**Equus caballus SND1 (Staphylococcal nuclease domain-containing protein)**

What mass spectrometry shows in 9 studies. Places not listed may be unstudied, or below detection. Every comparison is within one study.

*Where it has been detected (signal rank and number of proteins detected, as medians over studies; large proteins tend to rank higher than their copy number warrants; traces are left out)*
- myofibroblasts — rank 91 of 3200 (1 study)
- dental pulp — rank 140 of 880 (1 study)
- articular cartilage — rank 320 of 3000 (1 study)
- yolk sac fluid — rank 220 of 660 (1 study)
- endometrium — rank 480 of 2000 (1 study)
- deep digital flexor tendon — rank 710 of 3900 (1 study)
- common digital extensor tendon — rank 720 of 3800 (1 study)
- superficial digital flexor tendon — rank 920 of 4600 (1 study)
- right atrium — rank 900 of 3900 (2 studies, 890 to 910)
- left ventricle — rank 920 of 3600 (2 studies, 680 to 1200)
- right ventricle — rank 1100 of 4600 (1 study)
- left atrium — rank 960 of 3100 (3 studies, 700 to 1400)